## Proteins co-purifying with HA-FLAG-tagged cyclin-F from mouse N2a cells

Cyclin-F, the substrate-recognition subunit of an SCF ubiquitin ligase linked to amyotrophic lateral sclerosis, was expressed with an HA-FLAG tag in mouse N2a neuroblastoma cells and pulled down with anti-HA resin. The comparison is with pull-downs of an unrelated tagged protein, TBC1D7, from the same cells, which serves as a specificity control.

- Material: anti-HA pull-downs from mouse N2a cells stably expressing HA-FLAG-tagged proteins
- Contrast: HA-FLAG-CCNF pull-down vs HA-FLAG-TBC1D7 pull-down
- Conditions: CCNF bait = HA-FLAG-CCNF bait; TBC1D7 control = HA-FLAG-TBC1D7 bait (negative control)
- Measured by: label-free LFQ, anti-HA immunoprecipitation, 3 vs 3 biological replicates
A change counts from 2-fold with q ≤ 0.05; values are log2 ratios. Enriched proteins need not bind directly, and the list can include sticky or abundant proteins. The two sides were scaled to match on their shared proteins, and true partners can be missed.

Of 330 proteins tested, 79 were enriched.

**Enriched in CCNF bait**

| symbol | accession | protein | log2 fold change | replicates agreeing |
| --- | --- | --- | --- | --- |
| Ccnf | P51944 | Cyclin-F | +9.8 | 3/3 |
| Tubb2a | Q7TMM9 | Tubulin beta-2A chain | +3.8 | 3/3 |
| Stub1 | Q9WUD1 | E3 ubiquitin-protein ligase CHIP | +3.2 | 3/3 |
| Hspa2 | P17156 | Heat shock-related 70 kDa protein 2 | +2.9 | 3/3 |
| Dnajc7 | Q9QYI3 | DnaJ homolog subfamily C member 7 | +2.9 | 3/3 |
| Hadha | Q8BMS1 | Trifunctional enzyme subunit alpha, mitochondrial | +2.9 | 3/3 |
| Phb1 | P67778 | Prohibitin 1 | +2.8 | 3/3 |
| Timm50 | Q9D880 | Mitochondrial import inner membrane translocase subunit TIM50 | +2.8 | 3/3 |
| Ctps1 | P70698 | CTP synthase 1 | +2.8 | 3/3 |
| Dnaja1 | P63037 | DnaJ homolog subfamily A member 1 | +2.6 | 3/3 |
| Dnaja2 | Q9QYJ0 | DnaJ homolog subfamily A member 2 | +2.5 | 3/3 |
| Afg3l2 | Q8JZQ2 | Mitochondrial inner membrane m-AAA protease component AFG3L2 | +2.4 | 3/3 |
| Shmt2 | Q9CZN7 | Serine hydroxymethyltransferase, mitochondrial | +2.3 | 3/3 |
| Atp5f1a | Q03265 | ATP synthase F(1) complex subunit alpha, mitochondrial | +2.1 | 3/3 |
| Far1 | Q922J9 | Fatty acyl-CoA reductase 1 | +2.1 | 3/3 |
| Tubb3 | Q9ERD7 | Tubulin beta-3 chain | +2.1 | 3/3 |
| Tubb5 | P99024 | Tubulin beta-5 chain | +2.0 | 3/3 |
| Clpx | Q9JHS4 | ATP-dependent clpX-like chaperone, mitochondrial | +2.0 | 3/3 |
| Etfb | Q9DCW4 | Electron transfer flavoprotein subunit beta | +2.0 | 3/3 |
| Hspa4 | Q61316 | Heat shock 70 kDa protein 4 | +2.0 | 3/3 |
| Ruvbl1 | P60122 | RuvB-like 1 | +2.0 | 3/3 |
| Bag3 | Q9JLV1 | BAG family molecular chaperone regulator 3 | +1.9 | 3/3 |
| Stip1 | Q60864 | Stress-induced-phosphoprotein 1 | +1.9 | 3/3 |
| Slc25a12 | Q8BH59 | Electrogenic aspartate/glutamate antiporter SLC25A12, mitochondrial | +1.9 | 3/3 |
| Tubb6 | Q922F4 | Tubulin beta-6 chain | +1.9 | 3/3 |
| Mthfd2 | P18155 | Bifunctional methylenetetrahydrofolate dehydrogenase/cyclohydrolase, mitochondrial | +1.8 | 3/3 |
| Tufm | Q8BFR5 | Elongation factor Tu, mitochondrial | +1.7 | 3/3 |
| Abcf2 | Q99LE6 | ATP-binding cassette sub-family F member 2 | +1.7 | 3/3 |
| Rps27 | Q6ZWU9 | Small ribosomal subunit protein eS27 | +1.7 | 3/3 |
| Hspa4l | P48722 | Heat shock 70 kDa protein 4L | +1.6 | 3/3 |
| Atp5f1d | Q9D3D9 | ATP synthase F(1) complex subunit delta, mitochondrial | +1.6 | 3/3 |
| Ruvbl2 | Q9WTM5 | RuvB-like 2 | +1.6 | 3/3 |
| Irs2 | P81122 | Insulin receptor substrate 2 | +1.6 | 3/3 |
| Afg2a | Q3UMC0 | ATPase family gene 2 protein homolog A | +1.6 | 3/3 |
| Atp5f1c | Q91VR2 | ATP synthase F(1) complex subunit gamma, mitochondrial | +1.5 | 3/3 |
| Aldh18a1 | Q9Z110 | Delta-1-pyrroline-5-carboxylate synthase | +1.5 | 3/3 |
| Hspa1a/Hspa1b | Q61696 | Heat shock 70 kDa protein 1A | +1.4 | 3/3 |
| Cad | B2RQC6 | Multifunctional protein CAD | +1.4 | 3/3 |
| Lbr | Q3U9G9 | Delta(14)-sterol reductase LBR | +1.4 | 3/3 |
| Mcm3 | P25206 | DNA replication licensing factor MCM3 | +1.4 | 3/3 |
| Slc25a5/Slc25a4 | P51881 | ADP/ATP translocase 2 | +1.4 | 3/3 |
| Emd | O08579 | Emerin | +1.4 | 3/3 |
| Ggt7 | Q99JP7 | Glutathione hydrolase 7 | +1.3 | 3/3 |
| Adsl | P54822 | Adenylosuccinate lyase | +1.3 | 3/3 |
| Pcbp1 | P60335 | Poly(rC)-binding protein 1 | +1.2 | 3/3 |
| Psmc2 | P46471 | 26S proteasome regulatory subunit 7 | +1.2 | 3/3 |
| Smc3 | Q9CW03 | Structural maintenance of chromosomes protein 3 | +1.2 | 3/3 |
| Mthfd1l | Q3V3R1 | Monofunctional C1-tetrahydrofolate synthase, mitochondrial | +1.2 | 3/3 |
| Mthfd1 | Q922D8 | C-1-tetrahydrofolate synthase, cytoplasmic | +1.2 | 3/3 |
| Rpl11 | Q9CXW4 | Large ribosomal subunit protein uL5 | +1.2 | 3/3 |
| Atp5f1b | P56480 | ATP synthase F(1) complex catalytic subunit beta, mitochondrial | +1.2 | 3/3 |
| Stoml2 | Q99JB2 | Stomatin-like protein 2, mitochondrial | +1.2 | 3/3 |
| Lrpprc | Q6PB66 | Leucine-rich PPR motif-containing protein, mitochondrial | +1.1 | 3/3 |
| Smc2 | Q8CG48 | Structural maintenance of chromosomes protein 2 | +1.1 | 3/3 |
| Them6 | Q80ZW2 | Protein THEM6 | +1.1 | 3/3 |
| Aldh2 | P47738 | Aldehyde dehydrogenase, mitochondrial | +1.1 | 3/3 |
| Bag2 | Q91YN9 | BAG family molecular chaperone regulator 2 | +1.1 | 3/3 |
| Gnl3 | Q8CI11 | Guanine nucleotide-binding protein-like 3 | +1.1 | 3/3 |
| P4hb | P09103 | Protein disulfide-isomerase | +1.1 | 3/3 |
| Plec | Q9QXS1 | Plectin | +1.1 | 3/3 |
| Huwe1 | Q7TMY8 | E3 ubiquitin-protein ligase HUWE1 | +1.1 | 3/3 |
| Bsg | P18572 | Basigin | +1.0 | 3/3 |

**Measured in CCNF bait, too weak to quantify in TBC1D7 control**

| symbol | protein id | name | replicates detected |
| --- | --- | --- | --- |
| Skp1 | Q9WTX5 | S-phase kinase-associated protein 1 | 3/3 |
| Usp11 | Q99K46 | Ubiquitin carboxyl-terminal hydrolase 11 | 3/3 |
| Atad3a | Q925I1 | ATPase family AAA domain-containing protein 3A | 3/3 |
| Kif24 | Q6NWW5 | Kinesin-like protein KIF24 | 3/3 |
| Cpsf7 | Q8BTV2 | Cleavage and polyadenylation specificity factor subunit 7 | 3/3 |
| Suclg1 | Q9WUM5 | Succinate--CoA ligase [ADP/GDP-forming] subunit alpha, mitochondrial | 3/3 |
| Ccp110 | Q7TSH4 | Centriolar coiled-coil protein of 110 kDa | 3/3 |
| Insm1 | Q63ZV0 | Insulinoma-associated protein 1 | 3/3 |
| Srprb | P47758 | Signal recognition particle receptor subunit beta | 3/3 |
| Scaper | B2RXS3 | S phase cyclin A-associated protein in the ER | 3/3 |
| Pom121 | Q8K3Z9 | Nuclear envelope pore membrane protein POM 121 | 3/3 |
| Cep97 | Q9CZ62 | Centrosomal protein of 97 kDa | 3/3 |
| Immt | Q8CAQ8 | MICOS complex subunit Mic60 | 3/3 |
| Rdh13 | Q8CEE7 | Retinol dehydrogenase 13 | 3/3 |
| Gsn | P13020 | Gelsolin | 3/3 |
| Pnkd | A0A0R4J1J1 | Paroxysmal nonkinesiogenic dyskinesia | 3/3 |
| Mogs | Q80UM7 | Mannosyl-oligosaccharide glucosidase | 3/3 |

Besides the bait, the ligase adaptor Skp1 and the centriolar protein Ccp110, a known cyclin-F substrate, are found only with cyclin-F, along with its partners Cep97 and Kif24. Chaperones and co-chaperones such as Stub1 (CHIP), Dnajc7, Dnaja1, Dnaja2, Bag2, Bag3 and Stip1 are also enriched. Several mitochondrial proteins (Hadha, Phb1, Timm50, Atp5f1a) are also enriched, but such proteins often bind affinity resins nonspecifically.